== Arhgef9 (Rho guanine nucleotide exchange factor 9) in Mus musculus ==

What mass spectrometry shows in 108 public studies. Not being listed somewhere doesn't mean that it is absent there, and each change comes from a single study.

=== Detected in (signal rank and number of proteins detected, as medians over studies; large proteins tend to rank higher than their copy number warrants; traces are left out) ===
  nucleus accumbens; #1900 of 5400 (1 study)
  olfactory bulb; #2000 of 4800 (2 studies, 1600 to 2300)
  dentate gyrus granule cell layer; #1800 of 3700 (1 study)
  striatum; #2200 of 5700 (7 studies, 1500 to 2800)
  thalamus; #2900 of 8800 (1 study)
  prefrontal cortex; #2400 of 5600 (4 studies, 2000 to 2700)
  hippocampal CA pyramidal cell layer; #2000 of 3800 (1 study)
  brain; #2500 of 6000 (23 studies, middle half 2100 to 2800)
  hippocampus; #2300 of 4700 (32 studies, middle half 1700 to 2600)
  forebrain excitatory neurons; #2300 of 4700 (1 study)
  hypothalamus; #2700 of 6300 (5 studies, 2300 to 3300)
  cultured hippocampal neurons; #2300 of 4400 (1 study)
  frontal cortex; #2500 of 5400 (2 studies, 2400 to 2600)
  cerebral cortex; #2800 of 6300 (11 studies, middle half 2500 to 3400)
  spinal cord; #2600 of 5400 (2 studies, 2400 to 2800)
  cortex; #2600 of 5400 (2 studies, 2100 to 3100)
  hippocampal neurons; #3200 of 7300 (2 studies, 3100 to 3400)
  midbrain; #2700 of 5100 (1 study)
  retina; #2900 of 5400 (6 studies, 2200 to 4300)
  cerebellum; #3300 of 6700 (4 studies, 3200 to 4300)
  cortical neurons; #3600 of 6900 (3 studies, 3000 to 4800)
  dentate gyrus; #3000 of 4700 (1 study)
  colon; #4400 of 8800 (1 study)
  primary neurons; #4900 of 9200 (1 study)
  kidney; #6300 of 11000 (1 study)
  liver; #6400 of 11000 (1 study)

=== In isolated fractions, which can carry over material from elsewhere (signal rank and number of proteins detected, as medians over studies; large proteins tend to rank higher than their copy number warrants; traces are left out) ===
  cerebral cortex, synaptoneurosomes; #2200 of 8600 (1 study)
  striatum, synaptosomes; #2200 of 7800 (1 study)

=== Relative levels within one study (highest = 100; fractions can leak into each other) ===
  brain 100, liver 16, kidney 13
  brain 100, kidney 25, liver 24
  brain 100, stomach 15, large intestine 12
  dorsal spinal cord 100, dorsal root ganglion 8

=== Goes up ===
  LPS (10 ng/ml, 24 h) vs untreated — bone marrow-derived macrophages differentiated in vitro with M-CSF from C57BL/6J mice — 4× (n=4)
  Fa2h knockout vs wild type, at 13 months of age — myelin purified from brains of mice — 1.3× (n=3)
  4 weeks vs 1 week of age — brain of C57BL/6J mice — 2.5× (n=9)
  4 weeks vs 1 week of age — spleen of C57BL/6J mice — 1.7× (n=10)

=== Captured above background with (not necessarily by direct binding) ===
  anti-gephyrin antibody 3B11 pull-down vs control IgG pull-down — pull-downs with anti-gephyrin or control binders from cortex and hippocampus lysates of adult C57BL/6J mice vs pull-downs with control IgG from cortex and hippocampus lysates of adult C57BL/6J mice — quantified only in 3B11 antibody (n=3, technical repeats)
  anti-gephyrin DARPin-hFc 27F3 pull-down vs control DARPin E3_5-hFc pull-down — pull-downs with anti-gephyrin or control binders from cortex and hippocampus lysates of adult C57BL/6J mice — quantified only in DARPin 27F3 (n=3, technical repeats)
  anti-gephyrin DARPin-hFc 27G2 pull-down vs control DARPin E3_5-hFc pull-down — pull-downs with anti-gephyrin or control binders from cortex and hippocampus lysates of adult C57BL/6J mice — quantified only in DARPin 27G2 (n=3, technical repeats)
  PSD-targeted TurboID vs no TurboID — streptavidin pull-downs from somatosensory cortex of Tlx3-Cre mice (layer 5 IT neurons) — quantified only in Tlx3 PSD (n=2)
  PSD-targeted TurboID vs cytoplasmic TurboID — streptavidin pull-downs from somatosensory cortex of Tlx3-Cre mice (layer 5 IT neurons) — 2.1× (n=3)
  Anxa1-Cre APEX2 pull-down vs Cre-negative control, Lrrk2 G2019S vehicle — streptavidin pull-downs of APEX2-biotinylated proteins from the substantia nigra pars compacta of adult mice with Anxa1-Cre-targeted dopamine neurons — quantified only in G2019S vehicle (n=3)
  APEX2 labeling vs APEX2-negative control — streptavidin pull-downs from ventral midbrain of adult mice with APEX2 expressed in dopaminergic neurons — quantified only in VM APEX2 (n=4)

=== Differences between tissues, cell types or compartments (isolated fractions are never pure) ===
  cerebellum vs frontal cortex — Mus musculus — 1.6× lower (n=8)
  dorsal spinal cord vs dorsal root ganglia — Mus musculus — 8.4× higher (n=6)
  kidney vs brain — Mus musculus — 8.1× lower (n=2)
  kidney vs brain — Mus musculus — 4.1× lower (n=2)
  liver vs brain — Mus musculus — 6.2× lower (n=2)
  liver vs brain — Mus musculus — 4.2× lower (n=2)